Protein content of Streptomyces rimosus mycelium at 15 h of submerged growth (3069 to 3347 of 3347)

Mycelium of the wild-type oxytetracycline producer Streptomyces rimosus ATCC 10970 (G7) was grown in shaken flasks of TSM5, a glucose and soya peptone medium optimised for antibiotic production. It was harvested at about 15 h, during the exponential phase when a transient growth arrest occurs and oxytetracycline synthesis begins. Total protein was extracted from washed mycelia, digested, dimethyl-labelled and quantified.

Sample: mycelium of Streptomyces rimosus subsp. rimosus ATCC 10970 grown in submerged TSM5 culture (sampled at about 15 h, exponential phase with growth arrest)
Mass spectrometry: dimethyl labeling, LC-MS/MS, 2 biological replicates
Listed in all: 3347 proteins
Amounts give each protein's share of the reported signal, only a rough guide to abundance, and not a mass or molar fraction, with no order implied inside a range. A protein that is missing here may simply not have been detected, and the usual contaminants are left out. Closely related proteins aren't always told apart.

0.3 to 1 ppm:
ATP-dependent dethiobiotin synthetase BioD (bioD); hypothetical protein (CP048261.1_prot_240); LacI family transcriptional regulator (CP048261.1_prot_2554); hypothetical protein (CP048261.1_prot_2579); cytochrome P450 (CP048261.1_prot_3504); HAMP domain-containing histidine kinase (CP048261.1_prot_5099); nuclear transport factor 2 family protein (CP048261.1_prot_QST78805.1_31); nitronate monooxygenase (CP048261.1_prot_QST78886.1_130); hypothetical protein (CP048261.1_prot_QST78888.1_133); hydroxyurea phosphotransferase (CP048261.1_prot_QST78932.1_187); MBL fold metallo-hydrolase (CP048261.1_prot_QST79105.1_398); NAD(P)-dependent alcohol dehydrogenase (CP048261.1_prot_QST79141.1_444); BlaI/MecI/CopY family transcriptional regulator (CP048261.1_prot_QST79163.1_473); response regulator transcription factor (CP048261.1_prot_QST79192.1_509); mannose-6-phosphate isomerase (CP048261.1_prot_QST79234.1_555); hypothetical protein (CP048261.1_prot_QST79290.1_614); PLP-dependent transferase (CP048261.1_prot_QST79347.1_680); VOC family protein (CP048261.1_prot_QST79425.1_772); GNAT family N-acetyltransferase (CP048261.1_prot_QST79430.1_777).
OsmC family protein (CP048261.1_prot_QST79450.1_801); aldo/keto reductase (CP048261.1_prot_QST79454.1_807); TIGR04053 family radical SAM/SPASM domain-containing protein (CP048261.1_prot_QST79474.1_831); 4Fe-4S dicluster domain-containing protein (CP048261.1_prot_QST79497.1_858); methyltransferase domain-containing protein (CP048261.1_prot_QST79554.1_925); GNAT family N-acetyltransferase (CP048261.1_prot_QST79637.1_1025); RICIN domain-containing protein (CP048261.1_prot_QST79716.1_1110); transcriptional regulator (CP048261.1_prot_QST79747.1_1149); VOC family protein (CP048261.1_prot_QST79787.1_1199); alpha/beta hydrolase (CP048261.1_prot_QST79824.1_1249); glycerophosphodiester phosphodiesterase (CP048261.1_prot_QST79846.1_1271); HlyC/CorC family transporter (CP048261.1_prot_QST79859.1_1285); ROK family transcriptional regulator (CP048261.1_prot_QST79868.1_1295); nitrate reductase (CP048261.1_prot_QST79871.1_1298); MFS transporter (CP048261.1_prot_QST79976.1_1417); DUF488 family protein (CP048261.1_prot_QST79980.1_1421); amidohydrolase family protein (CP048261.1_prot_QST79989.1_1430); DUF1918 domain-containing protein (CP048261.1_prot_QST80021.1_1469); family 10 glycosylhydrolase (CP048261.1_prot_QST80022.1_1470).
LysR family transcriptional regulator (CP048261.1_prot_QST80045.1_1496); LacI family transcriptional regulator (CP048261.1_prot_QST80064.1_1516); HAD family phosphatase (CP048261.1_prot_QST80077.1_1530); long-chain fatty acid--CoA ligase (CP048261.1_prot_QST80148.1_1612); TetR family transcriptional regulator (CP048261.1_prot_QST80157.1_1624); hypothetical protein (CP048261.1_prot_QST80225.1_1709); ADP-ribosylglycohydrolase family protein (CP048261.1_prot_QST80238.1_1725); DUF3099 domain-containing protein (CP048261.1_prot_QST80297.1_1793); EI24 domain-containing protein (CP048261.1_prot_QST80365.1_1872); fumarate reductase/succinate dehydrogenase flavoprotein subunit (CP048261.1_prot_QST80498.1_2027); septum formation initiator family protein (CP048261.1_prot_QST80539.1_2073); SDR family oxidoreductase (CP048261.1_prot_QST80629.1_2175); GNAT family N-acetyltransferase (CP048261.1_prot_QST80647.1_2202); MFS transporter (CP048261.1_prot_QST80680.1_2241); hypothetical protein (CP048261.1_prot_QST80702.1_2267); helix-turn-helix domain-containing protein (CP048261.1_prot_QST80813.1_2391); MFS transporter (CP048261.1_prot_QST80880.1_2469); SGNH/GDSL hydrolase family protein (CP048261.1_prot_QST80941.1_2543); HNH endonuclease (CP048261.1_prot_QST81145.1_2791).
ROK family transcriptional regulator (CP048261.1_prot_QST81159.1_2806); VWA domain-containing protein (CP048261.1_prot_QST81167.1_2817); FAD-dependent oxidoreductase (CP048261.1_prot_QST81179.1_2836); ATP-dependent RecD-like DNA helicase (CP048261.1_prot_QST81209.1_2871); ABC transporter ATP-binding protein (CP048261.1_prot_QST81217.1_2881); ATP-binding cassette domain-containing protein (CP048261.1_prot_QST81220.1_2885); response regulator transcription factor (CP048261.1_prot_QST81257.1_2924); DUF2017 domain-containing protein (CP048261.1_prot_QST81333.1_3017); glycosyltransferase family 2 protein (CP048261.1_prot_QST81403.1_3094); HAD family hydrolase (CP048261.1_prot_QST81411.1_3102); LCP family protein (CP048261.1_prot_QST81447.1_3146); DUF4287 domain-containing protein (CP048261.1_prot_QST81500.1_3208); hypothetical protein (CP048261.1_prot_QST81541.1_3253); hypothetical protein (CP048261.1_prot_QST81562.1_3275); hypothetical protein (CP048261.1_prot_QST81565.1_3278); S-methyl-5-thioadenosine phosphorylase (CP048261.1_prot_QST81614.1_3340); P1 family peptidase (CP048261.1_prot_QST81626.1_3355); alpha/beta hydrolase (CP048261.1_prot_QST81789.1_3539); HAMP domain-containing histidine kinase (CP048261.1_prot_QST81856.1_3617).
sensor histidine kinase (CP048261.1_prot_QST81945.1_3718); hypothetical protein (CP048261.1_prot_QST82027.1_3815); helix-turn-helix domain-containing protein (CP048261.1_prot_QST82040.1_3831); helix-turn-helix domain-containing protein (CP048261.1_prot_QST82055.1_3847); SpoIIE family protein phosphatase (CP048261.1_prot_QST82059.1_3853); GAF and ANTAR domain-containing protein (CP048261.1_prot_QST82081.1_3878); winged helix-turn-helix transcriptional regulator (CP048261.1_prot_QST82121.1_3928); cobalt-precorrin-6A reductase (CP048261.1_prot_QST82211.1_4032); methyltransferase domain-containing protein (CP048261.1_prot_QST82226.1_4049); DUF2252 domain-containing protein (CP048261.1_prot_QST82291.1_4124); response regulator transcription factor (CP048261.1_prot_QST82295.1_4129); Lrp/AsnC family transcriptional regulator (CP048261.1_prot_QST82421.1_4270); helix-turn-helix domain-containing protein (CP048261.1_prot_QST82484.1_4344); RNA polymerase sigma factor SigF (CP048261.1_prot_QST82520.1_4385); nucleoside deaminase (CP048261.1_prot_QST82530.1_4397); NAD(P)H-dependent oxidoreductase (CP048261.1_prot_QST82569.1_4446); DUF72 domain-containing protein (CP048261.1_prot_QST82571.1_4448); protein kinase/lanthionine synthetase C family protein (CP048261.1_prot_QST82600.1_4483); GNAT family N-acetyltransferase (CP048261.1_prot_QST82608.1_4491).
PIG-L family deacetylase (CP048261.1_prot_QST82609.1_4492); phage holin family protein (CP048261.1_prot_QST82632.1_4520); helix-turn-helix domain-containing protein (CP048261.1_prot_QST82706.1_4602); HAMP domain-containing histidine kinase (CP048261.1_prot_QST82756.1_4660); DUF397 domain-containing protein (CP048261.1_prot_QST82787.1_4697); alpha/beta fold hydrolase (CP048261.1_prot_QST82842.1_4756); class I SAM-dependent methyltransferase (CP048261.1_prot_QST82868.1_4784); DUF4031 domain-containing protein (CP048261.1_prot_QST82916.1_4839); esterase-like activity of phytase family protein (CP048261.1_prot_QST82949.1_4878); cytochrome P450 (CP048261.1_prot_QST82958.1_4889); 2-hydroxy-3-oxopropionate reductase (CP048261.1_prot_QST82996.1_4935); GNAT family N-acetyltransferase (CP048261.1_prot_QST83021.1_4963); glutathionylspermidine synthase family protein (CP048261.1_prot_QST83077.1_5028); YihY/virulence factor BrkB family protein (CP048261.1_prot_QST83086.1_5039); NAD(P)H-binding protein (CP048261.1_prot_QST83153.1_5119); hypothetical protein (CP048261.1_prot_QST83159.1_5125); TetR family transcriptional regulator (CP048261.1_prot_QST83194.1_5165); hypothetical protein (CP048261.1_prot_QST83205.1_5180); DUF1648 domain-containing protein (CP048261.1_prot_QST83206.1_5181).
LysR family transcriptional regulator (CP048261.1_prot_QST83233.1_5214); cysteine methyltransferase (CP048261.1_prot_QST83346.1_5343); hypothetical protein (CP048261.1_prot_QST83370.1_5368); SOS response-associated peptidase (CP048261.1_prot_QST83382.1_5382); glyoxalase (CP048261.1_prot_QST83418.1_5424); 3-(3-hydroxyphenyl)propionate hydroxylase (CP048261.1_prot_QST83424.1_5430); LysR family transcriptional regulator (CP048261.1_prot_QST83433.1_5441); LysR family transcriptional regulator (CP048261.1_prot_QST83450.1_5462); hypothetical protein (CP048261.1_prot_QST83460.1_5472); phage holin family protein (CP048261.1_prot_QST83578.1_5610); ABC transporter permease (CP048261.1_prot_QST83584.1_5616); helix-turn-helix domain-containing protein (CP048261.1_prot_QST83716.1_5768); Fpg/Nei family DNA glycosylase (CP048261.1_prot_QST83892.1_5966); TauD/TfdA family dioxygenase (CP048261.1_prot_QST84015.1_6117); enoyl-CoA hydratase family protein (CP048261.1_prot_QST84122.1_6240); response regulator transcription factor (CP048261.1_prot_QST84164.1_6294); LysR family transcriptional regulator (CP048261.1_prot_QST84198.1_6336); glycosyltransferase family 1 protein (CP048261.1_prot_QST84214.1_6356); (2Fe-2S)-binding protein (CP048261.1_prot_QST84281.1_6436).
ABC transporter ATP-binding protein (CP048261.1_prot_QST84306.1_6464); transcriptional regulator (CP048261.1_prot_QST84330.1_6493); hypothetical protein (CP048261.1_prot_QST84343.1_6508); aspartate aminotransferase family protein (CP048261.1_prot_QST84391.1_6560); pyridoxamine 5-phosphate oxidase family protein (CP048261.1_prot_QST84408.1_6577); nucleotidyltransferase domain-containing protein (CP048261.1_prot_QST84415.1_6584); radical SAM protein (CP048261.1_prot_QST84433.1_6605); cytochrome P450 (CP048261.1_prot_QST84445.1_6619); aminotransferase class I/II-fold pyridoxal phosphate-dependent enzyme (CP048261.1_prot_QST84469.1_6647); siderophore-interacting protein (CP048261.1_prot_QST84513.1_6700); BtrH N-terminal domain-containing protein (CP048261.1_prot_QST84536.1_6732); PH domain-containing protein (CP048261.1_prot_QST84581.1_6784); TetR/AcrR family transcriptional regulator (CP048261.1_prot_QST84582.1_6785); TetR/AcrR family transcriptional regulator (CP048261.1_prot_QST84744.1_6986); cytochrome P450 (CP048261.1_prot_QST84747.1_6989); acyl-CoA dehydrogenase (CP048261.1_prot_QST84805.1_7047); acyl-CoA/acyl-ACP dehydrogenase (CP048261.1_prot_QST84806.1_7048); glyoxalase (CP048261.1_prot_QST84815.1_7060); long-chain fatty acid--CoA ligase (CP048261.1_prot_QST84816.1_7061).
beta-ketoacyl- (CP048261.1_prot_QST84818.1_7063); SWF or SNF family helicase (CP048261.1_prot_QST84846.1_7100); roadblock/LC7 domain-containing protein (CP048261.1_prot_QST84856.1_7112); ASCH domain-containing protein (CP048261.1_prot_QST84875.1_7135); RraA family protein (CP048261.1_prot_QST84934.1_7211); FAD-dependent oxidoreductase (CP048261.1_prot_QST84965.1_7249); LLM class flavin-dependent oxidoreductase (CP048261.1_prot_QST84980.1_7271); ATP-binding cassette domain-containing protein (CP048261.1_prot_QST84985.1_7277); nuclear transport factor 2 family protein (CP048261.1_prot_QST85172.1_7533); MmgE/PrpD family protein (CP048261.1_prot_QST85185.1_7549); MerR family transcriptional regulator (CP048261.1_prot_QST85196.1_7560); alpha/beta fold hydrolase (CP048261.1_prot_QST85228.1_7598); winged helix-turn-helix transcriptional regulator (CP048261.1_prot_QST85308.1_7695); universal stress protein (CP048261.1_prot_QST85324.1_7712); Ku protein (CP048261.1_prot_QST85408.1_7818); oxidoreductase (CP048261.1_prot_QST85434.1_7855); SDR family oxidoreductase (CP048261.1_prot_QST85511.1_7945); TetR family transcriptional regulator (CP048261.1_prot_QST85557.1_8000); helix-turn-helix transcriptional regulator (CP048261.1_prot_QST85571.1_33).
GNAT family N-acetyltransferase (CP048261.1_prot_QST85645.1_781); TetR family transcriptional regulator (CP048261.1_prot_QST85671.1_993); FadR family transcriptional regulator (CP048261.1_prot_QST85728.1_1493); hypothetical protein (CP048261.1_prot_QST85787.1_1940); bifunctional metallophosphatase/5-nucleotidase (CP048261.1_prot_QST85792.1_1973); alpha/beta hydrolase (CP048261.1_prot_QST85826.1_2235); ABC transporter substrate-binding protein (CP048261.1_prot_QST85829.1_2269); alkaline phosphatase (CP048261.1_prot_QST85832.1_2283); hypothetical protein (CP048261.1_prot_QST85838.1_2338); cyclase family protein (CP048261.1_prot_QST85867.1_2582); ATP-binding protein (CP048261.1_prot_QST85902.1_2826); esterase-like activity of phytase family protein (CP048261.1_prot_QST85912.1_2882); hypothetical protein (CP048261.1_prot_QST85917.1_2931); MarR family transcriptional regulator (CP048261.1_prot_QST85986.1_3566); TerD family protein (CP048261.1_prot_QST86085.1_4426); integral membrane regulator (CP048261.1_prot_QST86094.1_4501); aminopeptidase P family protein (CP048261.1_prot_QST86125.1_4808); DUF2029 domain-containing protein (CP048261.1_prot_QST86128.1_4847); sugar kinase (CP048261.1_prot_QST86167.1_5173).
tetratricopeptide repeat protein (CP048261.1_prot_QST86182.1_5293); ATP-dependent helicase (CP048261.1_prot_QST86187.1_5344); NUDIX domain-containing protein (CP048261.1_prot_QST86244.1_5839); MarR family transcriptional regulator (CP048261.1_prot_QST86377.1_6867); ABC transporter permease (CP048261.1_prot_QST86399.1_7055); carbohydrate kinase (CP048261.1_prot_QST86401.1_7069); cyclic nucleotide-binding domain-containing protein (CP048261.1_prot_QST86406.1_7086); AAA family ATPase (CP048261.1_prot_QST86423.1_7203); non-ribosomal peptide synthetase (CP048261.1_prot_QST86507.1_7833); hypothetical protein (CP048262.1_prot_QST86558.1_35); ParB N-terminal domain-containing protein (CP048262.1_prot_QST86580.1_62); hypothetical protein (CP048262.1_prot_QST86714.1_223); response regulator transcription factor (CP048262.1_prot_QST86716.1_225); DEAD/DEAH box helicase family protein (CP048262.1_prot_QST86759.1_1); beta-ketoacyl-ACP synthase II (fabF); Fe(3+)-hydroxamate ABC transporter permease FhuB (fhuB); molybdate ABC transporter permease subunit (modB); NADH-quinone oxidoreductase subunit NuoH (nuoH); malto-oligosyltrehalose synthase (treY).
tRNA pseudouridine(13) synthase TruD (truD); urease accessory protein UreG (ureG).

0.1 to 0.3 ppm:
SDR family NAD(P)-dependent oxidoreductase (CP048261.1_prot_QST78831.1_64); acryloyl-CoA reductase (CP048261.1_prot_QST78884.1_128); ATP-grasp domain-containing protein (CP048261.1_prot_QST78979.1_242); DoxX family protein (CP048261.1_prot_QST79054.1_334); oxidoreductase (CP048261.1_prot_QST79486.1_845); M20 family metallopeptidase (CP048261.1_prot_QST79587.1_964); SAM-dependent methyltransferase (CP048261.1_prot_QST79791.1_1203); response regulator transcription factor (CP048261.1_prot_QST80000.1_1444); hypothetical protein (CP048261.1_prot_QST80350.1_1852); NAD(P)-dependent oxidoreductase (CP048261.1_prot_QST80355.1_1857); taurine dioxygenase (CP048261.1_prot_QST81013.1_2634); methyltransferase domain-containing protein (CP048261.1_prot_QST81169.1_2819).
penicillin-binding protein (CP048261.1_prot_QST81218.1_2883); ABC transporter permease (CP048261.1_prot_QST81511.1_3219); HAMP domain-containing histidine kinase (CP048261.1_prot_QST81597.1_3316); D-alanyl-D-alanine carboxypeptidase (CP048261.1_prot_QST82176.1_3995); flavoprotein (CP048261.1_prot_QST82462.1_4316); DUF1906 domain-containing protein (CP048261.1_prot_QST82470.1_4326); HD domain-containing protein (CP048261.1_prot_QST82482.1_4342); hypothetical protein (CP048261.1_prot_QST82735.1_4635); sigma-70 family RNA polymerase sigma factor (CP048261.1_prot_QST82985.1_4921); hypothetical protein (CP048261.1_prot_QST83066.1_5013); NAD-dependent epimerase/dehydratase family protein (CP048261.1_prot_QST83342.1_5339); DinB family protein (CP048261.1_prot_QST83610.1_5646).
enhanced serine sensitivity protein SseB (CP048261.1_prot_QST83639.1_5680); gamma-aminobutyraldehyde dehydrogenase (CP048261.1_prot_QST83805.1_5870); indole acetimide hydrolase (CP048261.1_prot_QST83931.1_6012); ATP-binding cassette domain-containing protein (CP048261.1_prot_QST83943.1_6025); glycosyltransferase family 9 protein (CP048261.1_prot_QST84216.1_6358); glycosyltransferase family 9 protein (CP048261.1_prot_QST84219.1_6364); helix-turn-helix transcriptional regulator (CP048261.1_prot_QST84394.1_6563); class II fructose-bisphosphate aldolase (CP048261.1_prot_QST84607.1_6820); Fpg/Nei family DNA glycosylase (CP048261.1_prot_QST84730.1_6971); hypothetical protein (CP048261.1_prot_QST84869.1_7128); hypothetical protein (CP048261.1_prot_QST85133.1_7490); SDR family oxidoreductase (CP048261.1_prot_QST85168.1_7529).
phosphoribosyltransferase (CP048261.1_prot_QST85230.1_7600); helix-turn-helix transcriptional regulator (CP048261.1_prot_QST85255.1_7626); GntR family transcriptional regulator (CP048261.1_prot_QST85499.1_7930); SDR family oxidoreductase (CP048261.1_prot_QST85568.1_13); M20 family metallopeptidase (CP048261.1_prot_QST85670.1_978); amidinotransferase (CP048261.1_prot_QST85831.1_2279); FtsW/RodA/SpoVE family cell cycle protein (CP048261.1_prot_QST85993.1_3619); amidohydrolase (CP048261.1_prot_QST86155.1_5080); DUF3140 domain-containing protein (CP048261.1_prot_QST86157.1_5088); 2-isopropylmalate synthase (CP048261.1_prot_QST86278.1_6102); bifunctional salicylyl-CoA 5-hydroxylase/oxidoreductase (CP048261.1_prot_QST86294.1_6241); M6 family metalloprotease domain-containing protein (CP048261.1_prot_QST86365.1_6739).
hypothetical protein (CP048262.1_prot_QST86711.1_220).

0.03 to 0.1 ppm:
hypothetical protein (CP048261.1_prot_7272); acyl-coenzyme A--6-aminopenicillanic acid acyl-transferase (CP048261.1_prot_QST78881.1_122); ferritin-like domain-containing protein (CP048261.1_prot_QST80102.1_1560); LysR family transcriptional regulator (CP048261.1_prot_QST80496.1_2025); long-chain fatty acid--CoA ligase (CP048261.1_prot_QST81039.1_2665); glutamate ABC transporter substrate-binding protein (CP048261.1_prot_QST81163.1_2813); beta-glucosidase (CP048261.1_prot_QST81254.1_2921); D-2-hydroxyacid dehydrogenase (CP048261.1_prot_QST81269.1_2941); 2-aminoethylphosphonate ABC transporter substrate-binding protein (CP048261.1_prot_QST81288.1_2963); glycine betaine ABC transporter substrate-binding protein (CP048261.1_prot_QST81351.1_3036); hypothetical protein (CP048261.1_prot_QST83282.1_5269); methyltransferase (CP048261.1_prot_QST84034.1_6142); LLM class flavin-dependent oxidoreductase (CP048261.1_prot_QST84476.1_6656); SpoIIE family protein phosphatase (CP048261.1_prot_QST84701.1_6936); exo-alpha-sialidase (CP048261.1_prot_QST84913.1_7186).
class I SAM-dependent methyltransferase (CP048261.1_prot_QST84981.1_7273); phosphodiester glycosidase family protein (CP048261.1_prot_QST86405.1_7081); hypothetical protein (CP048262.1_prot_QST86712.1_221); tetracycline polyketide synthase beta-ketoacyl synthase subunit OxyA (oxyA).